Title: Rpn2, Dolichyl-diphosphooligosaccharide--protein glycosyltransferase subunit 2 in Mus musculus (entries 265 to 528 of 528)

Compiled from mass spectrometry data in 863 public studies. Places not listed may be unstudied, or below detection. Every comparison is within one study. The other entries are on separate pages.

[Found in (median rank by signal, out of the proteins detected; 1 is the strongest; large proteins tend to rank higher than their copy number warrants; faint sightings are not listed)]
cecal submucosal edema | rank 600 of 2100 (1 study)
intestinal dendritic cells | rank 320 of 580 (1 study)
intestine | rank 1000 of 6000 (4 studies, 780 to 1400)
hippocampal CA pyramidal cell layer | rank 810 of 3800 (1 study)
dendritic cells | rank 310 of 560 (1 study)
8-cell embryo | rank 580 of 1900 (4 studies, 400 to 1900)
hippocampal slice culture | rank 560 of 1800 (1 study)
activated CD4+ T cells | rank 910 of 4600 (2 studies, 680 to 1200)
immortalized bone marrow-derived macrophages | rank 960 of 5100 (3 studies, 580 to 1500)
thalamus | rank 1300 of 8800 (1 study)
lung tumor-derived cells | rank 580 of 1800 (1 study)
bone marrow stromal cells | rank 390 of 800 (1 study)
pelvis | rank 1100 of 6100 (1 study)
subcutaneous adipose tissue | rank 1100 of 6200 (2 studies, 760 to 1400)
splenic CD4+ T cells | rank 580 of 1700 (1 study)
brown adipose tissue | rank 860 of 3800 (12 studies, middle half 560 to 1100)
retina | rank 780 of 3000 (14 studies, middle half 590 to 930)
skin | rank 720 of 2600 (4 studies, 410 to 920)
dentate gyrus granule cell layer | rank 860 of 3700 (1 study)
Pfa1 embryonic fibroblasts | rank 630 of 1900 (1 study)
corpus callosum | rank 1000 of 5100 (2 studies, 980 to 1100)
kidney abscess (Mus musculus with Staphylococcus aureus) | rank 670 of 2100 (1 study)
late 2-cell embryo | rank 1100 of 5200 (2 studies, 540 to 1600)
neuroblastoma tumor | rank 1300 of 8200 (2 studies, 430 to 2300)
cerebral cortex | rank 1000 of 4800 (14 studies, middle half 780 to 1300)
hypothalamus | rank 1200 of 6200 (6 studies, 1100 to 2000)
late 1-cell embryo | rank 1100 of 5200 (2 studies, 600 to 1600)
muscle satellite cells | rank 790 of 2700 (1 study)
feces (microbial community with Mus musculus) | rank 430 of 750 (1 study)
right atrium | rank 1200 of 5500 (2 studies, 1000 to 1300)
glomerulus | rank 1000 of 4200 (5 studies, 360 to 1400)
pluripotent stem cells | rank 1300 of 7000 (1 study)
colonic mucus | rank 630 of 1500 (1 study)
left atrium | rank 1200 of 5300 (2 studies, 1100 to 1200)
brainstem | rank 1200 of 5000 (2 studies, 630 to 1700)
cone photoreceptors | rank 550 of 1100 (1 study)
skeletal muscle | rank 970 of 3500 (12 studies, middle half 780 to 1200)
saliva | rank 870 of 2700 (1 study)
lymph node T cells | rank 1400 of 7000 (1 study)
pancreatic ductal adenocarcinoma xenograft (Homo sapiens with Mus musculus) | rank 910 of 2800 (1 study)
frontal cortex | rank 1300 of 5400 (2 studies, 1000 to 1600)
tibialis anterior muscle | rank 880 of 2500 (2 studies, 860 to 900)
cortical projection neurons | rank 670 of 1400 (1 study)
gastrocnemius muscle | rank 1000 of 3400 (5 studies, 870 to 1200)
neocortex | rank 1300 of 5100 (1 study)
mIMCD-3 cells | rank 1300 of 5100 (2 studies, 750 to 1800)
cardiomyocytes | rank 780 of 1800 (3 studies, 770 to 1600)
brain | rank 1400 of 5400 (39 studies, middle half 960 to 1700)
cerebellum | rank 1300 of 4500 (10 studies, middle half 1100 to 1600)
heart infarct border zone | rank 1000 of 2900 (1 study)
medial prefrontal cortex | rank 910 of 2400 (1 study)
kidney medullary cells | rank 1200 of 4200 (1 study)
striatum | rank 1400 of 5400 (8 studies, middle half 1200 to 1800)
hippocampus | rank 1300 of 4400 (39 studies, middle half 1000 to 1600)
extensor digitorum longus muscle | rank 1100 of 3400 (2 studies)
podocytes | rank 1400 of 5500 (2 studies, 200 to 2600)
heart | rank 1200 of 3900 (29 studies, middle half 780 to 1500)
morula | rank 1000 of 2400 (4 studies, 530 to 2200)
dentate gyrus | rank 1400 of 4700 (1 study)
LSK hematopoietic stem and progenitor cells | rank 800 of 1500 (1 study)
iKras PDAC cells | rank 1500 of 5100 (1 study)
cortex | rank 1200 of 3400 (4 studies, 970 to 1500)
cultured hippocampal neurons | rank 1400 of 4400 (1 study)
olfactory bulb | rank 1300 of 3600 (3 studies, 930 to 1900)
spinal cord | rank 1200 of 3300 (3 studies, 640 to 1700)
right ventricle | rank 1500 of 4900 (3 studies, 1400 to 1700)
intestinal crypts | rank 1400 of 3800 (2 studies, 86 to 2600)
tendon | rank 1200 of 3000 (2 studies, 950 to 1500)
ventral tegmental area | rank 1300 of 3200 (1 study)
soleus muscle | rank 1600 of 4800 (5 studies, 1200 to 1800)
rectus femoris muscle | rank 1200 of 2700 (1 study)
spermatogonia | rank 1800 of 5900 (2 studies, 560 to 3100)
left ventricle | rank 1700 of 4800 (5 studies, 1300 to 2500)
heart left ventricle | rank 1400 of 3500 (4 studies, 860 to 2000)
diaphragm | rank 1900 of 6100 (1 study)
cochlea | rank 960 of 1500 (1 study)
reticulocytes | rank 1100 of 1900 (1 study)
Th17 cells | rank 1800 of 4600 (2 studies, 310 to 3200)
C2C12 myoblasts | rank 1200 of 1700 (1 study)
RIL-175 cells | rank 1300 of 1900 (1 study)
mammary xenograft tumor (Homo sapiens with Mus musculus) | rank 3600 of 8100 (1 study)
midbrain | rank 2900 of 5100 (1 study)
nucleus accumbens | rank 3300 of 5400 (1 study)
E0771 cells | rank 3700 of 6000 (1 study)
hippocampal graft (Homo sapiens with Mus musculus) | rank 4700 of 7600 (1 study)

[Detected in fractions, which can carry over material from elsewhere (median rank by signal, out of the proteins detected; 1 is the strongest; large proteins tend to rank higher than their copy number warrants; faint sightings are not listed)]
spleen, integral membranes | rank 38 of 2200 (1 study)
intestine, integral membranes | rank 39 of 1900 (1 study)
J774 macrophages, light membranes | rank 56 of 3100 (1 study)
GT1-7 cells, light organelle pellet | rank 78 of 3500 (1 study)
lung, extracellular vesicles | rank 76 of 2600 (1 study)
placenta, extracellular vesicles | rank 54 of 1200 (1 study)
GT1-7 cells, mitochondria | rank 91 of 3400 (1 study)
B16-F10 cells, protein aggregates | rank 69 of 1400 (1 study)
bone marrow, membranes | rank 180 of 8500 (1 study)
lung, integral membranes | rank 95 of 2200 (1 study)
adipocytes, extracellular vesicles | rank 87 of 1800 (1 study)
mesothelial cells, membranes | rank 160 of 6000 (1 study)
embryonic fibroblasts, membranes | rank 140 of 3700 (1 study)
intestinal organoids, mitochondria | rank 120 of 2700 (1 study)
urinary bladder, integral membranes | rank 110 of 1800 (1 study)
pancreas, soluble fraction | rank 170 of 4000 (1 study)
neocortex, polysomes | rank 120 of 2000 (1 study)
splenic dendritic cells, intracellular compartment | rank 110 of 1500 (1 study)
kidney, integral membranes | rank 120 of 1700 (1 study)
C2C12 cells, cytoplasm | rank 260 of 6900 (1 study)
liver, cytoplasm | rank 270 of 6600 (1 study)
small intestinal epithelial cells, membranes | rank 280 of 6400 (1 study)
brain microvessels, microvascular fragments | rank 340 of 9100 (1 study)
neocortex, 80S ribosomes | rank 180 of 2200 (1 study)
cortical neuron soma, soma | rank 300 of 5800 (1 study)
bone marrow-derived macrophages, phagosomes | rank 180 of 2100 (1 study)
embryonic stem cells, nucleus | rank 350 of 6700 (1 study)
primary hepatocytes, insoluble fraction | rank 200 of 2200 (1 study)
brown adipocytes, mitochondria | rank 250 of 3200 (1 study)
splenic dendritic cells, plasma membrane | rank 170 of 1400 (1 study)
C2C12 cells, nucleus | rank 340 of 5800 (1 study)
brain, pericentric heterochromatin | rank 260 of 2800 (1 study)
embryonic stem cells, cell surface | rank 160 of 1000 (1 study)
hepatic stellate cells, membranes | rank 300 of 3900 (1 study)
RAW264.7 cells, phagosomes | rank 260 of 2800 (1 study)
induced regulatory T cells, cell surface | rank 260 of 2400 (1 study)
liver, nuclear extract | rank 430 of 6500 (1 study)
primary myoblasts, cytoplasm | rank 330 of 3800 (1 study)
M1 myeloid leukemia cells, cell surface | rank 170 of 990 (1 study)
skeletal muscle, integral membranes | rank 180 of 1100 (1 study)
liver, mitochondria | rank 230 of 1600 (7 studies, 180 to 360)
tail tendon, high salt/SDS extract | rank 190 of 1100 (1 study)
brain, synaptic vesicles | rank 340 of 3100 (1 study)
retina, membranes | rank 320 of 2600 (2 studies, 140 to 490)
pancreas, extracellular matrix-enriched fraction | rank 230 of 1200 (1 study)
brain, extracellular vesicles | rank 320 of 2100 (3 studies, 140 to 680)
tail tendon, soluble fraction | rank 360 of 2600 (1 study)
kidney tubular epithelial cells, mitochondria | rank 270 of 1400 (1 study)
kidney, extracted fraction | rank 360 of 2300 (1 study)
forebrain, integral membranes | rank 330 of 1900 (1 study)
brain, membranes | rank 480 of 3900 (3 studies, 410 to 1000)
frontal cortex, synaptosomes | rank 420 of 3000 (1 study)
liver, membranes | rank 460 of 3500 (1 study)
Neuro-2a cells, soluble fraction | rank 280 of 1300 (1 study)
heart, integral membranes | rank 270 of 1100 (1 study)
embryonic stem cells, nuclear extract | rank 540 of 3800 (1 study)
liver, pericentric heterochromatin | rank 410 of 2100 (1 study)
pachytene/diplotene/diakinesis spermatocytes, chromatin | rank 400 of 2000 (1 study)
heart, membranes | rank 560 of 3800 (2 studies, 490 to 640)
brown adipose tissue, mitochondria | rank 500 of 2700 (2 studies, 340 to 660)
gonadal white adipocytes, culture medium | rank 790 of 6900 (1 study)
striatum, synaptic membranes | rank 540 of 3000 (1 study)
pluripotent stem cells, chromatin | rank 760 of 5600 (1 study)
lung, insoluble fraction | rank 450 of 2000 (1 study)
skeletal muscle, soluble fraction | rank 590 of 3100 (1 study)
dental epithelium, nucleus | rank 480 of 2000 (1 study)
macrophages, ribosomes | rank 420 of 1400 (1 study)
striatum, synaptosomes | rank 980 of 7800 (1 study)
stem cells, chromatin | rank 740 of 4300 (1 study)
kidney, nuclear extract | rank 960 of 7200 (1 study)
brain, mitochondria | rank 530 of 2100 (2 studies, 400 to 660)
lung, nuclear extract | rank 1000 of 7400 (1 study)
retina outer nuclear layer, outer nuclear layer | rank 660 of 3200 (1 study)
prefrontal cortex, synaptic membranes | rank 660 of 3100 (1 study)
retina photoreceptor segments, photoreceptor segments | rank 660 of 3000 (1 study)
heart, mitochondria | rank 540 of 2000 (1 study)
T-cell blasts, exosomes | rank 720 of 3500 (1 study)
cerebral cortex, synaptosomes | rank 980 of 6400 (2 studies, 750 to 1200)
embryonic stem cells, cytosol | rank 720 of 3300 (1 study)
hippocampus, synaptosomes | rank 910 of 4800 (3 studies, 540 to 1100)
iKras PDAC cells, OOPS organic phase | rank 700 of 2600 (1 study)
cerebral cortex, synaptoneurosomes | rank 1300 of 8600 (1 study)
MH-S cells, extracellular vesicles | rank 920 of 4300 (1 study)
brain, nucleus | rank 800 of 3100 (1 study)
embryonic stem cells, mitotic chromosomes | rank 810 of 3100 (1 study)
hippocampus, synaptic membranes | rank 790 of 2900 (1 study)
liver, nucleus | rank 790 of 2800 (1 study)
E0771 LM2 cells, plasma membrane | rank 900 of 3300 (1 study)
inferior colliculus, synaptosome-enriched P2 fraction | rank 1300 of 4700 (1 study)
cortical neuron neurites, neurites | rank 1300 of 4500 (1 study)
cerebral cortex, cytosol | rank 1800 of 8200 (1 study)
small intestinal epithelial cells, cytosol | rank 1400 of 4900 (1 study)

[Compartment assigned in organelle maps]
endoplasmic reticulum and golgi apparatus | E14TG2a cells
endoplasmic reticulum | cortical neurons

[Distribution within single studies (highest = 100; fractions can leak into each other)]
germinal vesicle oocytes 100, blastocyst 95, 1-cell embryo 92, metaphase II oocytes 90, down to morula 46
right atrium 100, left atrium 90, right ventricle 56, left ventricle 18
liver 100, kidney 46, brain 27
intestinal crypt (Paneth cell-enriched) 100, intestinal villus 53, intestinal smooth muscle 25
kidney 100, lung 77, spleen 52, thymus 41
MII oocytes 100, late 2-cell embryo 75, 4-cell embryo 73, late 1-cell embryo 73, down to morula 44
brain pericentric heterochromatin 100, liver pericentric heterochromatin 66, liver nucleus 23, brain nucleus 22
liver 100, kidney 53, brain 27
stomach 100, large intestine 83, bone marrow 76, lung 76, down to heart 16
dorsal root ganglion 100, paw skin 66, sciatic nerve 49, dorsal spinal cord 21
fractions of neural stem cells: nucleus 100, whole 57, cytosol 10
retina 100, cone photoreceptors 62, rod photoreceptors 26
fractions of 4T1 cells: motile vesicles 100, 2800 g pellet 86, blebbisomes 59, large extracellular vesicles 25, down to small extracellular vesicles 1

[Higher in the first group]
sorafenib vs DMSO — C2C12 mouse myotubes — 1.6x (n=3)
unstable plaque vs healthy plaque-free artery — carotid artery and aortic vessel segments of ApoE-/- C57BL/6J mice on a high-fat diet after tandem stenosis surgery — 2.3x (n=8)
CYLD-deficient vs wild-type, day 3 of reprogramming — mouse embryonic fibroblasts and early iPSC colonies during reprogramming with Yamanaka factors — 1.9x (n=3)
CYLD-deficient vs wild-type, day 4 of reprogramming — mouse embryonic fibroblasts and early iPSC colonies during reprogramming with Yamanaka factors — 1.7x (n=3)
8 weeks high-fat diet vs 8 weeks regular chow — epididymal visceral white adipose tissue of mice — 1.7x (n=5)
4 weeks high-fat diet then 4 weeks chow vs 8 weeks regular chow — epididymal visceral white adipose tissue of mice — 1.6x (n=5)
hypoxia (10% O2) 48 h vs normoxia — mouse HL-1 cardiomyocyte cells — 1.7x (n=3)
day 4 neutrophils vs day 0 progenitors, control cells — neutrophils differentiated from mouse Hoxb8 cells for 4 days vs mouse Hoxb8 cell-derived progenitors, before differentiation — 2.6x (n=3)
Pam3CSK4 priming then transfected Kdo2-lipid A vs untreated — immortalized bone-marrow-derived macrophages from mice — 4.9x (n=3)
Pam3CSK4 priming then transfected lipid IVa vs untreated — immortalized bone-marrow-derived macrophages from mice — 4.8x (n=3)
DEN-induced tumor vs nontumor tissue of DEN-treated mice — mitochondria isolated from liver of adult C3H/HeJ mice — 1.8x (n=9)
Apc/Smad4 intestinal cancer cachexia vs wild-type littermates, females — liver of C57BL/6N-background mice — 1.4x (n=2)
Apc/Smad4 intestinal cancer cachexia vs wild-type littermates, males — liver of C57BL/6N-background mice — 1.5x (n=2)
SEKI melanoma xenograft cachexia vs tumour-free controls, females — liver of BALB/c nude mice — 1.4x (n=2)
NPLC0393 vs no NPLC0393, both with CCl4 — liver of male C57BL/6 mice — 1.4x (n=3)
IgE, IL-4 and IL-33 vs untreated — cultured primary mouse mast cells — 1.8x (n=4)
24 h 2D culture of primary hepatocytes vs whole liver — primary hepatocytes isolated from liver of adult male C57BL/6NTac mice and 2D-cultured vs liver of adult male C57BL/6NTac mice — 2.4x (n=8)
Pkp2 conditional knockout vs control — right ventricle of mice — 1.4x (n=5)
zygotene vs leptotene spermatocytes — sorted male germ cells from mouse testis — 2.4x (n=3)
glutamatergic neuron-specific Fbxo7 knockout vs wild type — synaptic membrane fraction from striatum of mice — 1.8x (n=3)
embryonic day 14.5 vs embryonic day 12.5 — laser-capture microdissected tail tendon bundles of C57BL/6 mouse embryos — 2.9x (n=3)

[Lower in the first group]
obese vs lean mice, SEC-isolated AdEVs — adipocyte-derived extracellular vesicles from epididymal white adipose tissue of male C57BL/6J mice, isolated by size-exclusion chromatography — 1.7x (n=4)
4 weeks vs 1 week of age — brain of C57BL/6J mice — 1.7x (n=9)
12 weeks high-fat diet vs chow diet, in wild type — brown adipose tissue of mice — 1.4x (n=4)
liver-specific Lonp1 knockout vs wild type — liver of mice — 1.7x (n=3)
day 21 vs day 7 of osteogenic differentiation — matrix vesicles isolated from extracellular matrix of MC3T3-E1 mouse osteoblast cultures — 1.6x (n=3)
BB94 vs DMSO — conditioned medium of cultured pancreatic cancer cells derived from KPCP mouse tumors — 1.9x (n=3)

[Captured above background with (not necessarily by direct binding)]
astrocyte TurboID endfoot pull-down vs tdTomato control pull-down, both PBS-injected — streptavidin pull-downs of biotinylated proteins from isolated cortical blood vessels of adult mice with astrocyte-specific AAV expression — 2.4x (n=3)
astrocyte TurboID endfoot pull-down vs tdTomato control pull-down, both LPS-injected — streptavidin pull-downs of biotinylated proteins from isolated cortical blood vessels of adult mice with astrocyte-specific AAV expression — 4.4x (n=3)
FZD4-BioID pull-down vs GFP-BioID pull-down — streptavidin pull-downs of V5-FZD4-BioID from mouse bEnd.3 brain endothelial cells vs streptavidin pull-downs of GFP-BioID from mouse bEnd.3 brain endothelial cells — 3.8x (n=2)
TurboID-expressing cells vs untransduced cells, both with biotin and PBS — streptavidin pull-downs of biotinylated proteins from BV-2 mouse microglia expressing TurboID alone vs streptavidin pull-downs of biotinylated proteins from untransduced BV-2 mouse microglia — 27x (n=3)
CD5-OST pull-down vs wild-type control pull-down, not stimulated — Strep-Tactin pull-downs from short-term expanded primary CD4+ T cells of mice — 11x (n=3)
CD5-OST pull-down vs wild-type control pull-down, anti-CD3 and anti-CD4 stimulation for 30 s — Strep-Tactin pull-downs from short-term expanded primary CD4+ T cells of mice — 16x (n=3)
CD5-OST pull-down vs wild-type control pull-down, anti-CD3 and anti-CD4 stimulation for 120 s — Strep-Tactin pull-downs from short-term expanded primary CD4+ T cells of mice — 37x (n=3)
CD5-OST pull-down vs wild-type control pull-down, anti-CD3 and anti-CD4 stimulation for 300 s — Strep-Tactin pull-downs from short-term expanded primary CD4+ T cells of mice — 42x (n=3)
AP-2α pull-down vs control IgG — anti-AP-2α pull-downs from embryonic mouse telencephalon (cortex) lysates vs anti-IgG pull-downs from embryonic mouse telencephalon (cortex) lysates — quantified only in AP-2α pull-down (n=5)
hydroxylamine-treated vs no-hydroxylamine control, LPS-stimulated cells — acyl-biotin exchange pull-downs from immortalized mouse bone marrow-derived macrophages — 3.5x (n=3)
BMAL1 pull-down vs IgG, nucleolar fraction at ZT20 — pull-downs from nucleolar fractions of livers of wild-type mice vs pull-downs from pooled nucleoplasmic and nucleolar fractions of livers of wild-type mice — 2.1x (n=4)
RACK2 pull-down vs beads without RACK2 — pull-downs with avidin beads from mouse liver lysate — 4.3x (n=2)
GFP-liprin-α1 pull-down vs GFP alone, basal glucose — anti-GFP pull-downs from mouse MIN6 cells expressing GFP-liprin-α1 vs anti-GFP pull-downs from mouse MIN6 cells expressing GFP — quantified only in Liprin basal (n=3)
HA-mGBP2 pull-down vs empty vector pull-down, both infected with Toxoplasma gondii ME49 for 2 h — anti-HA pull-downs from IFN-γ-stimulated mGBP2-knockout mouse embryonic fibroblasts — 5x (n=5)
B2 SINE 5' fragment RNA pull-down vs biotin-only pull-down — sciatic nerve axoplasm of mice, pulled down with biotinylated RNA — 3.7x (n=3)
B2 SINE 3' fragment RNA pull-down vs biotin-only pull-down — sciatic nerve axoplasm of mice, pulled down with biotinylated RNA — 2.9x (n=3)

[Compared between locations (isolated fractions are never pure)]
big EVs vs small EVs — Mus musculus 4T1 cells — 17x higher (n=3)
MoVes vs small EVs — extracellular vesicles from mouse 4T1 breast cancer cells — 72x higher (n=3)
MoVes vs large EVs — extracellular vesicles from mouse 4T1 breast cancer cells — 3.3x higher (n=3)
brain capillary fraction vs whole brain lysate — Mus musculus — 3.2x higher (n=4)
isolated brain endothelial cells vs full brain tissue — Mus musculus — 3.1x higher (n=4)
secretory progenitors and deep crypt secretory cells vs stem cells — Mus musculus — 2x higher (n=3)
GFP-positive interneurons vs GFP-negative cells, both sham — Mus musculus — 1.6x lower (n=6)
dorsal spinal cord vs dorsal root ganglia — Mus musculus — 4.4x lower (n=6)
crypt region (Paneth cell-enriched) vs villi — laser-capture microdissected regions of mouse small intestine — 1.9x higher (n=3)
crypt region (Paneth cell-enriched) vs smooth muscle — laser-capture microdissected regions of mouse small intestine — 4.2x higher (n=3)
kidney vs brain — Mus musculus — 1.7x higher (n=2)
kidney vs brain — Mus musculus — 1.9x higher (n=2)
kidney vs liver, ZT4 — Mus musculus nuclear extract — 2.6x lower (n=3)
kidney vs liver, ZT7 — Mus musculus nuclear extract — 4.7x lower (n=3)
left atrium vs left ventricle — heart tissue of mice — 5.1x higher (n=3)
liver vs brain — Mus musculus — 3.8x higher (n=2)
liver vs brain — Mus musculus — 3.7x higher (n=2)
lung vs liver, ZT7 — Mus musculus nuclear extract — 2.9x lower (n=3)
nucleus vs whole cell input — mouse neural stem cells — 1.7x higher (n=4)
nucleus vs cytosol — mouse neural stem cells — 9.2x higher (n=4)
podocytes vs endothelial cells — Mus musculus — 1.8x higher (n=5)
right atrium vs right ventricle — heart tissue of mice — 1.8x higher (n=3)
epithelial cell-enriched fraction vs whole jejunum tissue — Mus musculus — 1.5x higher (n=9)
TIS vs parental cell lysate — Mus musculus T-cell blasts — 5.1x lower (n=3)
exosomes vs parental cell lysate — Mus musculus T-cell blasts — 2.2x lower (n=3)
TIS vs parental cell lysate — Mus musculus T-cell blasts — 3.5x lower (n=3)
exosomes vs parental cell lysate — Mus musculus T-cell blasts — 1.8x lower (n=3)
tendon vs central muscle — soleus muscle of mice, dissected into parts — 13x higher (n=4)
tendon vs muscle-tendon junction — soleus muscle of mice, dissected into parts — 6x higher (n=4)